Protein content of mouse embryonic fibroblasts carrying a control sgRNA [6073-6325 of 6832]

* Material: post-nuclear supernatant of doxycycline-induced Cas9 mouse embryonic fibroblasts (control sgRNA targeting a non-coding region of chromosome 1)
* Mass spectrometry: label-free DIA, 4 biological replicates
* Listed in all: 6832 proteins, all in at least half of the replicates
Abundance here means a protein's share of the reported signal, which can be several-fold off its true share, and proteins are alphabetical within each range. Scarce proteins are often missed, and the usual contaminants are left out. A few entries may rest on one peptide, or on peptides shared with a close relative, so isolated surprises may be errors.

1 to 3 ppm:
Abcb8 (Mitochondrial potassium channel ATP-binding subunit); Acvr1 (Activin receptor type-1); Alkbh7 (Alpha-ketoglutarate-dependent dioxygenase alkB homolog 7, mitochondrial); Amd2/Amd1 (S-adenosylmethionine decarboxylase proenzyme 2); Amot (Angiomotin); Ampd3 (AMP deaminase 3); Angel2 (Protein angel homolog 2); Ankrd13c (Ankyrin repeat domain-containing protein 13C); Ankrd49 (Ankyrin repeat domain-containing protein 49); Antxr1 (Anthrax toxin receptor 1); Arhgap21 (Rho GTPase-activating protein 21); Arhgap23 (Rho GTPase-activating protein 23); Arhgef11 (Rho guanine nucleotide exchange factor (GEF) 11); Arid4a (AT-rich interactive domain-containing protein 4A).
Armh3 (Armadillo-like helical domain-containing protein 3); Arpc1a (Actin-related protein 2/3 complex subunit 1A); Ash1l (Histone-lysine N-methyltransferase ASH1L); Atrn (Attractin); Azi2 (5-azacytidine-induced protein 2); Bend3 (BEN domain-containing protein 3); Brd1 (Bromodomain-containing protein 1); Brd8 (Bromodomain-containing protein 8); Brpf3 (Bromodomain and PHD finger-containing protein 3); C1galt1c1 (C1GALT1-specific chaperone 1); Cacnb3 (Voltage-dependent L-type calcium channel subunit beta-3); Camkk2 (Calcium/calmodulin-dependent protein kinase kinase 2); Ccdc117 (Coiled-coil domain-containing protein 117); Ccdc85c (Coiled-coil domain-containing protein 85C).
Ccdc9b (Coiled-coil domain-containing protein 9B); Cdk16 (Cyclin-dependent kinase 16); Cdk2ap1 (Cyclin-dependent kinase 2-associated protein 1); Cdyl (Chromodomain Y-like protein); Cep43 (Centrosomal protein 43); Cfap298 (Cilia- and flagella-associated protein 298); Cfap418 (Cilia- and flagella-associated protein 418); Cited2 (Cbp/p300-interacting transactivator 2); Clasrp (CLK4-associating serine/arginine rich protein); Clmn (Calmin); Cmtm7 (CKLF-like MARVEL transmembrane domain-containing protein 7); Commd6 (COMM domain-containing protein 6); Coq8b (Atypical kinase COQ8B, mitochondrial); Cox6a1 (Cytochrome c oxidase subunit 6A1, mitochondrial).
Cox7b (Cytochrome c oxidase subunit 7B, mitochondrial); Crcp (DNA-directed RNA polymerase III subunit RPC9); Csnk1g1 (Casein kinase I isoform gamma-1); Ctnnal1 (Alpha-catulin); Cuedc2 (CUE domain-containing protein 2); Cyp39a1 (24-hydroxycholesterol 7-alpha-hydroxylase); Cyp4f16 (Cytochrome P450 CYP4F16); D8Ertd738e (Leydig cell tumor 10 kDa protein homolog); Dapp1 (Dual adapter for phosphotyrosine and 3-phosphotyrosine and 3-phosphoinositide); Dgke (Diacylglycerol kinase epsilon); Dlg3 (Disks large homolog 3); Dmxl1 (DmX-like protein 1); Dnttip1 (Deoxynucleotidyltransferase terminal-interacting protein 1); Dtd2 (D-aminoacyl-tRNA deacylase 2).
Dtx3l (E3 ubiquitin-protein ligase DTX3L); Dus2 (tRNA-dihydrouridine(20) synthase [NAD(P)+]-like); Dusp11 (RNA/RNP complex-1-interacting phosphatase); Dusp12 (Dual specificity protein phosphatase 12); Dxo (Decapping and exoribonuclease protein); Dync2i1 (Cytoplasmic dynein 2 intermediate chain 1); Dync2i2 (Cytoplasmic dynein 2 intermediate chain 2); Dynlt3 (Dynein light chain Tctex-type 3); Eapp (E2F-associated phosphoprotein); Edrf1 (Erythroid differentiation-related factor 1); Efnb2 (Ephrin-B2); Eif2d (Eukaryotic translation initiation factor 2D); Elmod2 (ELMO domain-containing protein 2); Entpd6 (Ectonucleoside triphosphate diphosphohydrolase 6).
Ercc2 (General transcription and DNA repair factor IIH helicase subunit XPD); Ercc4 (DNA repair endonuclease XPF); Ero1b (ERO1-like protein beta); Evc (EvC complex member EVC); Fam53c (Protein FAM53C); Fanca (Fanconi anemia group A protein homolog); Fbh1 (F-box DNA helicase 1); Fbrs (Probable fibrosin-1); Fbxl6 (F-box/LRR-repeat protein 6); Fbxo11 (F-box only protein 11); Fbxo28 (F-box only protein 28); Fbxo45 (F-box/SPRY domain-containing protein 1); Fdx2 (Ferredoxin-2, mitochondrial); Fgd1 (FYVE, RhoGEF and PH domain-containing protein 1).
Fhip1b (FHF complex subunit HOOK-interacting protein 1B); Fibp (Acidic fibroblast growth factor intracellular-binding protein); Firrm (FIGNL1-interacting regulator of recombination and mitosis); Fsaf1 (40S small subunit processome assembly factor 1); Fuca2 (Plasma alpha-L-fucosidase); Fundc1 (FUN14 domain-containing protein 1); G6pc3 (Glucose-6-phosphatase 3); Gbp7 (Guanylate-binding protein 7); Gcfc2 (Intron Large complex component GCFC2); Gem (GTP-binding protein GEM); Gid4 (Glucose-induced degradation protein 4 homolog); Glrx2 (Glutaredoxin-2, mitochondrial); Gpbp1 (Vasculin); Gsdme (Gasdermin-E).
Gstt1 (Glutathione S-transferase theta-1); Gtf3c6 (General transcription factor 3C polypeptide 6); Guf1 (Translation factor Guf1, mitochondrial); Hace1 (E3 ubiquitin-protein ligase HACE1); Hacl1 (2-hydroxyacyl-CoA lyase 1); Hdac4 (Histone deacetylase 4); Hdac5 (Histone deacetylase 5); Hdhd5 (Haloacid dehalogenase-like hydrolase domain-containing 5); Hebp2 (Heme-binding protein 2); Hmgcr (3-hydroxy-3-methylglutaryl-coenzyme A reductase); Hmgxb4 (HMG box domain containing 4); Hoxd13 (Homeobox protein Hox-D13); Hps3 (BLOC-2 complex member HPS3); Hps5 (BLOC-2 complex member HPS5).
Hspb6 (Heat shock protein beta-6); Ids (Iduronate 2-sulfatase); Ift27 (Intraflagellar transport protein 27 homolog); Ift80 (Intraflagellar transport protein 80 homolog); Ing5 (Inhibitor of growth protein 5); Ireb2 (Iron-responsive element-binding protein 2); Itm2c (Integral membrane protein 2C); Itprid2 (Protein ITPRID2); Kat6a (Histone acetyltransferase KAT6A); Kdm3a (Lysine-specific demethylase 3A); Kdm5a (Lysine-specific demethylase 5A); Khdc4 (KH homology domain-containing protein 4); Kif13a (Kinesin-like protein KIF13A); Klhl11 (Kelch-like protein 11).
Klhl26 (Kelch-like protein 26); Large1 (Xylosyl- and glucuronyltransferase LARGE1); Ldhb (L-lactate dehydrogenase B chain); Lrrc42 (Leucine-rich repeat-containing protein 42); Lrsam1 (E3 ubiquitin-protein ligase LRSAM1); Ly6e (Lymphocyte antigen 6E); Lyrm2 (LYR motif-containing protein 2); Mapkapk5 (MAP kinase-activated protein kinase 5); Mettl15 (12S rRNA N(4)-cytidine methyltransferase METTL15); Mettl26 (Methyltransferase-like 26); Mif4gd (MIF4G domain-containing protein); Mocs1 (Molybdenum cofactor biosynthesis protein 1); Mplkip (M-phase-specific PLK1-interacting protein); Msh3 (DNA mismatch repair protein Msh3).
Mthfr (Methylenetetrahydrofolate reductase (NADPH)); Mtm1 (Myotubularin); Mtmr10 (Myotubularin-related protein 10); Mtnd5 (NADH-ubiquinone oxidoreductase chain 5); Mto1 (5-taurinomethyluridine-[tRNA] synthase subunit MTO1, mitochondrial); Mynn (Myoneurin); Myo19 (Unconventional myosin-XIX); Myo9a (Unconventional myosin-IXa); Naaa (N-acylethanolamine-hydrolyzing acid amidase); Nbr1 (Next to BRCA1 gene 1 protein); Ncoa2 (Nuclear receptor coactivator 2); Ncoa4 (Nuclear receptor coactivator 4); Ndor1 (NADPH-dependent diflavin oxidoreductase 1); Nectin3 (Nectin-3).
Nek4 (Serine/threonine-protein kinase Nek4); Nfatc2ip (NFATC2-interacting protein); Noct (Nocturnin); Nr2f6 (Nuclear receptor subfamily 2 group F member 6); Nsun6 (tRNA (cytosine(72)-C(5))-methyltransferase NSUN6); Nudt7 (Peroxisomal coenzyme A diphosphatase NUDT7); Ogg1 (N-glycosylase/DNA lyase); Ormdl1 (ORM1-like protein 1); Pacs2 (Phosphofurin acidic cluster sorting protein 2); Pafah2 (Platelet-activating factor acetylhydrolase 2, cytoplasmic); Pagr1a (PAXIP1-associated glutamate-rich protein 1A); Pbx3 (Pre-B-cell leukemia transcription factor 3); Pcgf1 (Polycomb group RING finger protein 1); Pde4d (3',5'-cyclic-AMP phosphodiesterase 4D).
Pdss2 (All trans-polyprenyl-diphosphate synthase PDSS2); Phf20l1 (PHD finger protein 20-like protein 1); Phka1 (Phosphorylase b kinase regulatory subunit alpha, skeletal muscle isoform); Phlpp1 (PH domain leucine-rich repeat-containing protein phosphatase 1); Pkp4 (Plakophilin-4); Pld1 (Phospholipase D1); Plekha1 (Pleckstrin homology domain-containing family A member 1); Plxdc2 (Plexin domain-containing protein 2); Pms2 (Mismatch repair endonuclease PMS2); Polr2m (DNA-directed RNA polymerase II subunit GRINL1A); Polr3h (DNA-directed RNA polymerase III subunit RPC8); Pop5 (Ribonuclease P/MRP protein subunit POP5); Prorp (Mitochondrial ribonuclease P catalytic subunit); Prss23 (Serine protease 23).
Pter (N-acetyltaurine hydrolase); Q91V76 (Ester hydrolase C11orf54 homolog); Rab11fip2 (Rab11 family-interacting protein 2); Rab2b (Ras-related protein Rab-2B); Rabl2 (Rab-like protein 2A); Rad51b (DNA repair protein RAD51 homolog 2); Rad51c (DNA repair protein RAD51 homolog 3); Radil (Ras-associating and dilute domain-containing protein); Ranbp6 (Ran-binding protein 6); Rcor2 (REST corepressor 2); Rdh12 (Retinol dehydrogenase 12); Repin1 (DNA-binding protein REPIN1); Rest (RE1-silencing transcription factor); Rexo1 (RNA exonuclease 1 homolog).
Rmnd1 (Required for meiotic nuclear division protein 1 homolog); Rmnd5a (E3 ubiquitin-protein ligase RMND5A); Rnf10 (E3 ubiquitin-protein ligase RNF10); Rnf14 (E3 ubiquitin-protein ligase RNF14); Rp2 (Protein XRP2); Sav1 (Protein salvador homolog 1); Scyl3 (Protein-associating with the carboxyl-terminal domain of ezrin); Sdhaf2 (Succinate dehydrogenase assembly factor 2, mitochondrial); Selenos (Selenoprotein S); Serpinb1a (Leukocyte elastase inhibitor A); Sesn2 (Sestrin-2); Slc5a6 (Sodium-dependent multivitamin transporter); Smim26 (Gene model 561, (NCBI)); Smn1 (Survival motor neuron protein).
Smpdl3b (Acid sphingomyelinase-like phosphodiesterase 3b); Snupn (Snurportin-1); Spc24 (Kinetochore protein Spc24); Stk4 (Serine/threonine-protein kinase 4); Sync (Syncoilin); Tada1 (Transcriptional adapter 1); Taf10 (Transcription initiation factor TFIID subunit 10); Taf1c (TATA box-binding protein-associated factor RNA polymerase I subunit C); Tbc1d20 (TBC1 domain family member 20); Tbc1d22b (TBC1 domain family, member 22B); Tbc1d24 (TBC1 domain family member 24); Tgfb2 (Transforming growth factor beta-2 proprotein); Them4 (Acyl-coenzyme A thioesterase THEM4); Thnsl1 (Threonine synthase-like 1).
Tiam1 (Rho guanine nucleotide exchange factor TIAM1); Tifa (TRAF-interacting protein with FHA domain-containing protein A); Tinagl1 (Tubulointerstitial nephritis antigen-like); Tlk1 (Serine/threonine-protein kinase tousled-like 1); Tmem128 (Transmembrane protein 128); Tnfaip8 (Tumor necrosis factor alpha-induced protein 8); Top3a (DNA topoisomerase 3-alpha); Traf3ip1 (TRAF3-interacting protein 1); Trim2 (Tripartite motif-containing protein 2); Tsen2 (tRNA-splicing endonuclease subunit Sen2); Ttc38 (Tetratricopeptide repeat protein 38); Ttpal (Alpha-tocopherol transfer protein-like); Tysnd1 (Peroxisomal leader peptide-processing protease); Ubac1 (Ubiquitin-associated domain-containing protein 1).
Ube2g2 (Ubiquitin-conjugating enzyme E2 G2); Ube2t (Ubiquitin-conjugating enzyme E2 T); Ubtd2 (Ubiquitin domain-containing protein 2); Ufsp1 (Ufm1-specific protease 1); Usf2 (Upstream stimulatory factor 2); Usp28 (Ubiquitin carboxyl-terminal hydrolase 28); Vldlr (Very low-density lipoprotein receptor); Wdr47 (WD repeat-containing protein 47); Wdr53 (WD repeat-containing protein 53); Wwc1 (Protein KIBRA); Zdhhc12 (Palmitoyltransferase ZDHHC12); Zfyve27 (Protrudin); Zkscan1 (Zinc finger protein with KRAB and SCAN domains 1); Zmat3 (Zinc finger matrin-type protein 3).
Znf143 (Zinc finger protein 143).